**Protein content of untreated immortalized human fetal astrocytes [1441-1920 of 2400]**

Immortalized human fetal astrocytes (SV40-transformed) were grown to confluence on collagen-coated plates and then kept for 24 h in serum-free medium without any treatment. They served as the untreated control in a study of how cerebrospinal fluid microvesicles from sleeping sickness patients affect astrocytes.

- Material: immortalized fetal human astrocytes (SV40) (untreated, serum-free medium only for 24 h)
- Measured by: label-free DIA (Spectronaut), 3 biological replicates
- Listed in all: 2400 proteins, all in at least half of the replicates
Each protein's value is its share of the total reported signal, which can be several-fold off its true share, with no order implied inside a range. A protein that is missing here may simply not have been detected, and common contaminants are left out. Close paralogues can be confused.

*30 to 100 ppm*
Symbol,Description
AAAS,Aladin
AAK1,AP2-associated protein kinase 1
AAMP,Angio-associated migratory cell protein
ABCF1,ATP-binding cassette sub-family F member 1
ABCF3,ATP-binding cassette sub-family F member 3
ABHD12,Lysophosphatidylserine lipase ABHD12
ACACA,Acetyl-CoA carboxylase 1
ACAD9,"Complex I assembly factor ACAD9, mitochondrial"
ACAP2,"Arf-GAP with coiled-coil, ANK repeat and PH domain-containing protein 2"
ACSF2,"Medium-chain acyl-CoA ligase ACSF2, mitochondrial"
ADPRS,ADP-ribosylhydrolase ARH3
AFDN,Afadin
AFG3L2,Mitochondrial inner membrane m-AAA protease component AFG3L2
AIDA,"Axin interactor, dorsalization-associated protein"
AIMP2,Aminoacyl tRNA synthase complex-interacting multifunctional protein 2
ALDH16A1,Aldehyde dehydrogenase family 16 member A1
ALDH1B1,"Aldehyde dehydrogenase X, mitochondrial"
ALDH3A2,Aldehyde dehydrogenase family 3 member A2
ALDH4A1,"Delta-1-pyrroline-5-carboxylate dehydrogenase, mitochondrial"
AP1G1,AP-1 complex subunit gamma-1
AP3D1,AP-3 complex subunit delta-1
AP3M1,AP-3 complex subunit mu-1
APPL1,DCC-interacting protein 13-alpha
ARFGAP2,ADP-ribosylation factor GTPase-activating protein 2
ARFIP1,Arfaptin-1
ARGLU1,Arginine and glutamate-rich protein 1
ARHGAP17,Rho GTPase-activating protein 17
ARHGEF1,Rho guanine nucleotide exchange factor 1
ARL2,ADP-ribosylation factor-like protein 2
ARL8B,ADP-ribosylation factor-like protein 8B
ASMTL,Probable bifunctional dTTP/UTP pyrophosphatase/methyltransferase protein
ATG3,Ubiquitin-like-conjugating enzyme ATG3
ATOX1,Copper transport protein ATOX1
ATP1B1,Sodium/potassium-transporting ATPase subunit beta-1
ATP2B1,Plasma membrane calcium-transporting ATPase 1
ATP5MK,"ATP synthase F(0) complex subunit k, mitochondrial"
ATP5PF,"ATP synthase peripheral stalk subunit F6, mitochondrial"
ATXN10,Ataxin-10
BCAP31,B-cell receptor-associated protein 31
BCAT2,"Branched-chain-amino-acid aminotransferase, mitochondrial"
BDH2,Dehydrogenase/reductase SDR family member 6
BID,BH3-interacting domain death agonist
BLMH,Bleomycin hydrolase
BLVRB,Flavin reductase (NADPH)
BRD4,Bromodomain-containing protein 4
BROX,BRO1 domain-containing protein BROX
BST1,ADP-ribosyl cyclase/cyclic ADP-ribose hydrolase 2
C11orf54,Ester hydrolase C11orf54
CADM4,Cell adhesion molecule 4
CAVIN3,Caveolae-associated protein 3
CBFB,Core-binding factor subunit beta
CC2D1A,Coiled-coil and C2 domain-containing protein 1A
CCAR1,Cell division cycle and apoptosis regulator protein 1
CCS,Copper chaperone for superoxide dismutase
CD47,Leukocyte surface antigen CD47
CDC73,Parafibromin
CEP55,Centrosomal protein of 55 kDa
CFAP20,Cilia- and flagella-associated protein 20
CHAF1B,Chromatin assembly factor 1 subunit B
CHD4,Chromodomain-helicase-DNA-binding protein 4
CHLSN,Protein cholesin
CIAO2B,Cytosolic iron-sulfur assembly component 2B
CIP2A,Protein CIP2A
CIT,Citron Rho-interacting kinase
CKS1B,Cyclin-dependent kinases regulatory subunit 1
CLIP1,CAP-Gly domain-containing linker protein 1
CLPX,"ATP-dependent clpX-like chaperone, mitochondrial"
CMTR1,Cap-specific mRNA (nucleoside-2'-O-)-methyltransferase 1
COL18A1,Collagen alpha-1(XVIII) chain
COL6A1,Collagen alpha-1(VI) chain
COPS2,COP9 signalosome complex subunit 2
CORO7,Coronin-7
CPNE3,Copine-3
CPOX,"Oxygen-dependent coproporphyrinogen-III oxidase, mitochondrial"
CPSF1,Cleavage and polyadenylation specificity factor subunit 1
CSNK1A1,Casein kinase I isoform alpha
CTNNBL1,Beta-catenin-like protein 1
CTPS2,CTP synthase 2
CUL1,Cullin-1
CUL2,Cullin-2
CUL4A,Cullin-4A
CUL4B,Cullin-4B
CUL5,Cullin-5
CWF19L1,CWF19-like protein 1
CYB5A,Cytochrome b5
CZIB,CXXC motif containing zinc binding protein
DCTN4,Dynactin subunit 4
DCXR,L-xylulose reductase
DDX21,Nucleolar RNA helicase 2
DDX47,Probable ATP-dependent RNA helicase DDX47
DHRS1,Dehydrogenase/reductase SDR family member 1
DHX16,Pre-mRNA-splicing factor ATP-dependent RNA helicase DHX16
DIAPH3,Protein diaphanous homolog 3
DLG1,Disks large homolog 1
DNAJA3,"DnaJ homolog subfamily A member 3, mitochondrial"
DNAJB4,DnaJ homolog subfamily B member 4
DNAJC3,DnaJ homolog subfamily C member 3
DNPH1,5-hydroxymethyl-dUMP N-hydrolase
DPP9,Dipeptidyl peptidase 9
DRG1,Developmentally-regulated GTP-binding protein 1
DRG2,Developmentally-regulated GTP-binding protein 2
DSG2,Desmoglein-2
DTD1,D-aminoacyl-tRNA deacylase 1
DYSF,Dysferlin
ECPAS,Proteasome adapter and scaffold protein ECM29
EEA1,Early endosome antigen 1
EEF1E1,Eukaryotic translation elongation factor 1 epsilon-1
EGFR,Epidermal growth factor receptor
EIF2B1,Translation initiation factor eIF2B subunit alpha
EIF2B4,Translation initiation factor eIF2B subunit delta
EIF3J,Eukaryotic translation initiation factor 3 subunit J
EIF4G3,Eukaryotic translation initiation factor 4 gamma 3
ELAC2,Zinc phosphodiesterase ELAC protein 2
ELOC,Elongin-C
EMC2,ER membrane protein complex subunit 2
EMG1,Ribosomal RNA small subunit methyltransferase NEP1
ENG,Endoglin
EPPK1,Epiplakin
ERAP1,Endoplasmic reticulum aminopeptidase 1
ERGIC1,Endoplasmic reticulum-Golgi intermediate compartment protein 1
ERH,Enhancer of rudimentary homolog
ETHE1,"Persulfide dioxygenase ETHE1, mitochondrial"
EXOC4,Exocyst complex component 4
EXOSC2,Exosome complex component RRP4
EXOSC4,Exosome complex component RRP41
EXOSC5,Exosome complex component RRP46
FAM114A1,Protein NOXP20
FHL3,Four and a half LIM domains protein 3
FIP1L1,Pre-mRNA 3'-end-processing factor FIP1
FKBP5,Peptidyl-prolyl cis-trans isomerase FKBP5
FMNL3,Formin-like protein 3
FNTA,Protein farnesyltransferase/geranylgeranyltransferase type-1 subunit alpha
FSTL1,Follistatin-related protein 1
GAPVD1,GTPase-activating protein and VPS9 domain-containing protein 1
GATAD2A,Transcriptional repressor p66-alpha
GATAD2B,Transcriptional repressor p66-beta
GBF1,Golgi-specific brefeldin A-resistance guanine nucleotide exchange factor 1
GCLM,Glutamate--cysteine ligase regulatory subunit
GIGYF2,GRB10-interacting GYF protein 2
GINS4,DNA replication complex GINS protein SLD5
GLRX,Glutaredoxin-1
GLRX5,"Glutaredoxin-related protein 5, mitochondrial"
GMPPA,Mannose-1-phosphate guanylyltransferase regulatory subunit alpha
GNAI1,Guanine nucleotide-binding protein G(i) subunit alpha-1
GNPDA1,Glucosamine-6-phosphate deaminase 1
GPX4,Phospholipid hydroperoxide glutathione peroxidase GPX4
GPX8,Probable glutathione peroxidase 8
GRSF1,G-rich sequence factor 1
GSTK1,Glutathione S-transferase kappa 1
GTPBP1,GTP-binding protein 1
GYG1,Glycogenin-1
HAGH,"Hydroxyacylglutathione hydrolase, mitochondrial"
HCCS,Holocytochrome c-type synthase
HEBP1,Heme-binding protein 1
HELLS,Lymphoid-specific helicase
HMGA1,High mobility group protein HMG-I/HMG-Y
HNRNPLL,Heterogeneous nuclear ribonucleoprotein L-like
HPCAL1,Hippocalcin-like protein 1
HSDL2,Hydroxysteroid dehydrogenase-like protein 2
HSPBP1,Hsp70-binding protein 1
HTATSF1,17S U2 SnRNP complex component HTATSF1
IAH1,Isoamyl acetate-hydrolyzing esterase 1 homolog
IFT27,Intraflagellar transport protein 27 homolog
IKBIP,Inhibitor of nuclear factor kappa-B kinase-interacting protein
IMPA1,Inositol monophosphatase 1
INF2,Inverted formin-2
IPO4,Importin-4
IPO9,Importin-9
IQGAP3,Ras GTPase-activating-like protein IQGAP3
IRF3,Interferon regulatory factor 3
IRGQ,Immunity-related GTPase family Q protein
IST1,IST1 homolog
ITGA6,Integrin alpha-6
IVD,"Isovaleryl-CoA dehydrogenase, mitochondrial"
KIF20A,Kinesin-like protein KIF20A
KIF22,Kinesin-like protein KIF22
KNTC1,Kinetochore-associated protein 1
KYAT3,Kynurenine--oxoglutarate transaminase 3
LAS1L,Ribosomal biogenesis protein LAS1L
LETM1,Mitochondrial proton/calcium exchanger protein
LGALS3BP,Galectin-3-binding protein
LIG1,DNA ligase 1
LIMS1,LIM and senescent cell antigen-like-containing domain protein 1
LSM2,U6 snRNA-associated Sm-like protein LSm2
LSS,Lanosterol synthase
LUC7L,Putative RNA-binding protein Luc7-like 1
LUZP1,Leucine zipper protein 1
LZIC,Protein LZIC
M6PR,Cation-dependent mannose-6-phosphate receptor
MACROD1,ADP-ribose glycohydrolase MACROD1
MAD1L1,Mitotic spindle assembly checkpoint protein MAD1
MAGED2,Melanoma-associated antigen D2
MAP2K2,Dual specificity mitogen-activated protein kinase kinase 2
MAP3K20,Mitogen-activated protein kinase kinase kinase 20
MAP4K4,Mitogen-activated protein kinase kinase kinase kinase 4
MBNL1,Muscleblind-like protein 1
MCRIP1,Mapk-regulated corepressor-interacting protein 1
ME1,NADP-dependent malic enzyme
MESD,LRP chaperone MESD
METAP2,Methionine aminopeptidase 2
MMP14,Matrix metalloproteinase-14
MOB1B/MOB1A,MOB kinase activator 1B
MOV10,Helicase MOV-10
MPRIP,Myosin phosphatase Rho-interacting protein
MRPL1,Large ribosomal subunit protein uL1m
MRPL11,Large ribosomal subunit protein uL11m
MRPL12,Large ribosomal subunit protein bL12m
MRPL13,Large ribosomal subunit protein uL13m
MRPL15,Large ribosomal subunit protein uL15m
MRPL17,Large ribosomal subunit protein bL17m
MRPL18,Large ribosomal subunit protein uL18m
MRPL19,Large ribosomal subunit protein bL19m
MRPL22,Large ribosomal subunit protein uL22m
MRPL23,Large ribosomal subunit protein uL23m
MRPL37,Large ribosomal subunit protein mL37
MRPL38,Large ribosomal subunit protein mL38
MRPL45,Large ribosomal subunit protein mL45
MRPL49,Large ribosomal subunit protein mL49
MRPL53,Large ribosomal subunit protein mL53
MRPS23,Small ribosomal subunit protein mS23
MRPS28,Small ribosomal subunit protein bS1m
MSRA,Mitochondrial peptide methionine sulfoxide reductase
MTDH,Protein LYRIC
MTHFD1L,"Monofunctional C1-tetrahydrofolate synthase, mitochondrial"
MTPN,Myotrophin
MTX1,Metaxin-1
MYCBP,c-Myc-binding protein
MYD88,Myeloid differentiation primary response protein MyD88
MYEF2,Myelin expression factor 2
NAT10,RNA cytidine acetyltransferase
NCAPG,Condensin complex subunit 3
NCBP2,Nuclear cap-binding protein subunit 2
NCLN,BOS complex subunit NCLN
NDC80,Kinetochore protein NDC80 homolog
NDUFA2,NADH dehydrogenase [ubiquinone] 1 alpha subcomplex subunit 2
NDUFA5,NADH dehydrogenase [ubiquinone] 1 alpha subcomplex subunit 5
NDUFA8,NADH dehydrogenase [ubiquinone] 1 alpha subcomplex subunit 8
NDUFS2,"NADH dehydrogenase [ubiquinone] iron-sulfur protein 2, mitochondrial"
NDUFS5,NADH dehydrogenase [ubiquinone] iron-sulfur protein 5
NDUFS6,"NADH dehydrogenase [ubiquinone] iron-sulfur protein 6, mitochondrial"
NDUFV1,"NADH dehydrogenase [ubiquinone] flavoprotein 1, mitochondrial"
NDUFV2,"NADH dehydrogenase [ubiquinone] flavoprotein 2, mitochondrial"
NECAP2,Adaptin ear-binding coat-associated protein 2
NELFE,Negative elongation factor E
NENF,Neudesin
NES,Nestin
NFIB,Nuclear factor 1 B-type
NHLRC2,NHL repeat-containing protein 2
NIPSNAP1,Protein NipSnap homolog 1
NIT1,Deaminated glutathione amidase
NIT2,Omega-amidase NIT2
NME1,Nucleoside diphosphate kinase A
NMT1,Glycylpeptide N-tetradecanoyltransferase 1
NNT,"NAD(P) transhydrogenase, mitochondrial"
NOP56,Nucleolar protein 56
NPLOC4,Nuclear protein localization protein 4 homolog
NR2F2,COUP transcription factor 2
NRBP1,Nuclear receptor-binding protein
NRDC,Nardilysin
NT5DC2,5'-nucleotidase domain-containing protein 2
NTPCR,Cancer-related nucleoside-triphosphatase
NUCKS1,Nuclear ubiquitous casein and cyclin-dependent kinase substrate 1
NUDT1,Oxidized purine nucleoside triphosphate hydrolase
NUDT2,Bis(5'-nucleosyl)-tetraphosphatase [asymmetrical]
NUDT4,Diphosphoinositol polyphosphate phosphohydrolase 2
NUMB,Protein numb homolog
NUP214,Nuclear pore complex protein Nup214
NUP37,Nucleoporin Nup37
NUP43,Nucleoporin Nup43
NUP85,Nuclear pore complex protein Nup85
NUP88,Nuclear pore complex protein Nup88
NUSAP1,Nucleolar and spindle-associated protein 1
NXF1,Nuclear RNA export factor 1
OPA1,"Dynamin-like GTPase OPA1, mitochondrial"
OPTN,Optineurin
OSBP,Oxysterol-binding protein 1
OXCT1,"Succinyl-CoA:3-ketoacid coenzyme A transferase 1, mitochondrial"
PABPN1,Polyadenylate-binding protein 2
PAPSS1,Bifunctional 3'-phosphoadenosine 5'-phosphosulfate synthase 1
PBDC1,Protein PBDC1
PDCD4,Programmed cell death protein 4
PDCD6,Programmed cell death protein 6
PDE12,"2',5'-phosphodiesterase 12"
PDE6D,"Retinal rod rhodopsin-sensitive cGMP 3',5'-cyclic phosphodiesterase subunit delta"
PDPR,"Pyruvate dehydrogenase phosphatase regulatory subunit, mitochondrial"
PGM3,Phosphoacetylglucosamine mutase
PGP,Glycerol-3-phosphate phosphatase
PICALM,Phosphatidylinositol-binding clathrin assembly protein
PIN4,Peptidyl-prolyl cis-trans isomerase NIMA-interacting 4
PITHD1,PITH domain-containing protein 1
PITRM1,"Presequence protease, mitochondrial"
PKN2,Serine/threonine-protein kinase N2
PLXNB2,Plexin-B2
PM20D2,Xaa-Arg dipeptidase
PMPCA,Mitochondrial-processing peptidase subunit alpha
PNKP,Bifunctional polynucleotide phosphatase/kinase
POGLUT3,Protein O-glucosyltransferase 3
POGZ,Pogo transposable element with ZNF domain
POLDIP2,Polymerase delta-interacting protein 2
POLR2A,DNA-directed RNA polymerase II subunit RPB1
POLR2H,"DNA-directed RNA polymerases I, II, and III subunit RPABC3"
POR,NADPH--cytochrome P450 reductase
PPAT,Amidophosphoribosyltransferase
PPID,Peptidyl-prolyl cis-trans isomerase D
PPIF,"Peptidyl-prolyl cis-trans isomerase F, mitochondrial"
PPIH,Peptidyl-prolyl cis-trans isomerase H
PPM1F,Protein phosphatase 1F
PPP1R8,Nuclear inhibitor of protein phosphatase 1
PPP2R2A,Serine/threonine-protein phosphatase 2A 55 kDa regulatory subunit B alpha isoform
PPP4C,Serine/threonine-protein phosphatase 4 catalytic subunit
PRCP,Lysosomal Pro-X carboxypeptidase
PRPF3,U4/U6 small nuclear ribonucleoprotein Prp3
PRPF38A,Pre-mRNA-splicing factor 38A
PRPSAP1,Phosphoribosyl pyrophosphate synthase-associated protein 1
PSME3,Proteasome activator complex subunit 3
PSMG1,Proteasome assembly chaperone 1
PSPC1,Paraspeckle component 1
PTPN1,Tyrosine-protein phosphatase non-receptor type 1
PTPN23,Tyrosine-protein phosphatase non-receptor type 23
PUM1,Pumilio homolog 1
PXDN,Peroxidasin homolog
PXN,Paxillin
QDPR,Dihydropteridine reductase
QKI,KH domain-containing RNA-binding protein QKI
RAB31,Ras-related protein Rab-31
RAB33B,Ras-related protein Rab-33B
RAB3GAP2,Rab3 GTPase-activating protein non-catalytic subunit
RAB5C,Ras-related protein Rab-5C
RAB8B,Ras-related protein Rab-8B
RAE1,mRNA export factor RAE1
RAI14,Ankycorbin
RAVER1,Ribonucleoprotein PTB-binding 1
RBM8A,RNA-binding protein 8A
RCN2,Reticulocalbin-2
REXO2,"Oligoribonuclease, mitochondrial"
RFC5,Replication factor C subunit 5
RHEB,GTP-binding protein Rheb
RHOT2,Mitochondrial Rho GTPase 2
RING1,E3 ubiquitin-protein ligase RING1
RNF40,E3 ubiquitin-protein ligase BRE1B
ROCK1,Rho-associated protein kinase 1
ROCK2,Rho-associated protein kinase 2
RPA3,Replication protein A 14 kDa subunit
RPE,Ribulose-phosphate 3-epimerase
RPL15,Large ribosomal subunit protein eL15
RPL23A,Large ribosomal subunit protein uL23
RPL24,Large ribosomal subunit protein eL24
RPL32,Large ribosomal subunit protein eL32
RPL35,Large ribosomal subunit protein uL29
RPS6,Small ribosomal subunit protein eS6
RRP9,U3 small nucleolar RNA-interacting protein 2
RTF1,RNA polymerase-associated protein RTF1 homolog
RTRAF,"RNA transcription, translation and transport factor protein"
S100A16,Protein S100-A16
SACM1L,Phosphatidylinositol-3-phosphatase SAC1
SAFB2,Scaffold attachment factor B2
SART1,U4/U6.U5 tri-snRNP-associated protein 1
SCAMP2,Secretory carrier-associated membrane protein 2
SCAMP3,Secretory carrier-associated membrane protein 3
SCFD1,Sec1 family domain-containing protein 1
SDCBP,Syntenin-1
SEC11A,Signal peptidase complex catalytic subunit SEC11A
SEC16A,Protein transport protein Sec16A
SEC23IP,SEC23-interacting protein
SEC63,Translocation protein SEC63 homolog
SELENOH,Selenoprotein H
SEPHS1,"Selenide, water dikinase 1"
SH3GLB1,Endophilin-B1
SIN3A,Paired amphipathic helix protein Sin3a
SLC16A1,Monocarboxylate transporter 1
SLC25A1,"Tricarboxylate transport protein, mitochondrial"
SLC25A11,Mitochondrial 2-oxoglutarate/malate carrier protein
SLC25A12,"Electrogenic aspartate/glutamate antiporter SLC25A12, mitochondrial"
SLC25A13,"Electrogenic aspartate/glutamate antiporter SLC25A13, mitochondrial"
SLC2A1,"Solute carrier family 2, facilitated glucose transporter member 1"
SLC4A1AP,Kanadaptin
SLK,STE20-like serine/threonine-protein kinase
SMAP,Small acidic protein
SMARCB1,SWI/SNF-related matrix-associated actin-dependent regulator of chromatin subfamily B member 1
SNRPB2,U2 small nuclear ribonucleoprotein B''
SNRPGP15/SNRPG,Putative small nuclear ribonucleoprotein G-like protein 15
SNW1,SNW domain-containing protein 1
SNX27,Sorting nexin-27
SON,Protein SON
SORD,Sorbitol dehydrogenase
SORT1,Sortilin
SPAG9,C-Jun-amino-terminal kinase-interacting protein 4
SPATS2L,SPATS2-like protein
SPC24,Kinetochore protein Spc24
SPTLC1,Serine palmitoyltransferase 1
SQOR,"Sulfide:quinone oxidoreductase, mitochondrial"
SRGAP2,SLIT-ROBO Rho GTPase-activating protein 2
SRP54,Signal recognition particle subunit SRP54
SRSF11,Serine/arginine-rich splicing factor 11
SSR3,Translocon-associated protein subunit gamma
STAT2,Signal transducer and activator of transcription 2
STK26,Serine/threonine-protein kinase 26
STOM,Stomatin
STRN,Striatin
STRN3,Striatin-3
STT3B,Dolichyl-diphosphooligosaccharide--protein glycosyltransferase subunit STT3B
SUMF2,Inactive C-alpha-formylglycine-generating enzyme 2
SUN1,SUN domain-containing protein 1
SUN2,SUN domain-containing protein 2
SUPT5H,Transcription elongation factor SPT5
TACC3,Transforming acidic coiled-coil-containing protein 3
TACO1,Translational activator of cytochrome c oxidase 1
TAPBP,Tapasin
TAX1BP3,Tax1-binding protein 3
TBCE,Tubulin-specific chaperone E
THOC3,THO complex subunit 3
THYN1,Thymocyte nuclear protein 1
TIMM13,Mitochondrial import inner membrane translocase subunit Tim13
TIMM8A,Mitochondrial import inner membrane translocase subunit Tim8 A
TMCO1,Calcium load-activated calcium channel
TMED10,Transmembrane emp24 domain-containing protein 10
TNPO3,Transportin-3
TOP2B,DNA topoisomerase 2-beta
TP53I3,Quinone oxidoreductase PIG3
TPM2,Tropomyosin beta chain
TPT1,Translationally-controlled tumor protein
TPX2,Targeting protein for Xklp2
TRA2A,Transformer-2 protein homolog alpha
TRAPPC3,Trafficking protein particle complex subunit 3
TRIM25,E3 ubiquitin/ISG15 ligase TRIM25
TRMT1,tRNA (guanine(26)-N(2))-dimethyltransferase
TRMT6,tRNA (adenine(58)-N(1))-methyltransferase non-catalytic subunit TRM6
TSFM,"Elongation factor Ts, mitochondrial"
TSNAX,Translin-associated protein X
TTLL12,Tubulin--tyrosine ligase-like protein 12
TUBA4A,Tubulin alpha-4A chain
TUBGCP3,Gamma-tubulin complex component 3
TXNDC9,Thioredoxin domain-containing protein 9
TYMS,Thymidylate synthase
U2SURP,U2 snRNP-associated SURP motif-containing protein
UBE2S,Ubiquitin-conjugating enzyme E2 S
UBE2T,Ubiquitin-conjugating enzyme E2 T
UBXN4,UBX domain-containing protein 4
UBXN6,UBX domain-containing protein 6
UBXN7,UBX domain-containing protein 7
UCHL3,Ubiquitin carboxyl-terminal hydrolase isozyme L3
UFC1,Ubiquitin-fold modifier-conjugating enzyme 1
UFL1,E3 UFM1-protein ligase 1
UFM1,Ubiquitin-fold modifier 1
UHRF2,E3 ubiquitin-protein ligase UHRF2
UQCRQ,Cytochrome b-c1 complex subunit 8
USP15,Ubiquitin carboxyl-terminal hydrolase 15
USP39,Ubiquitin carboxyl-terminal hydrolase 39
VAV2,Guanine nucleotide exchange factor VAV2
VBP1,Prefoldin subunit 3
VPS28,Vacuolar protein sorting-associated protein 28 homolog
VPS4A,Vacuolar protein sorting-associated protein 4A
WASH3P/WASH2P,Putative WAS protein family homolog 3
WBP2,WW domain-binding protein 2
WDR5,WD repeat-containing protein 5
XPO5,Exportin-5
XPO7,Exportin-7
XRCC1,DNA repair protein XRCC1
YBX3,Y-box-binding protein 3
YLPM1,YLP motif-containing protein 1
ZCCHC8,Zinc finger CCHC domain-containing protein 8
ZNF326,DBIRD complex subunit ZNF326
ZPR1,Zinc finger protein ZPR1

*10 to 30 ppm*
Gene,Protein
ANKRD17,Ankyrin repeat domain-containing protein 17
BOP1,Ribosome biogenesis protein BOP1
CHP1,Calcineurin B homologous protein 1
COMMD2,COMM domain-containing protein 2
FGF2,Fibroblast growth factor 2
H1-10,Histone H1.10
KIF4A,Chromosome-associated kinesin KIF4A
NEXN,Nexilin
PLPBP,Pyridoxal phosphate homeostasis protein
PPIL4,Peptidyl-prolyl cis-trans isomerase-like 4
PURA,Transcriptional activator protein Pur-alpha
RBM10,RNA-binding protein 10
RBM17,Splicing factor 45
RIPK1,Receptor-interacting serine/threonine-protein kinase 1
TRIP12,E3 ubiquitin-protein ligase TRIP12
UBL4A,Ubiquitin-like protein 4A
XPOT,Exportin-T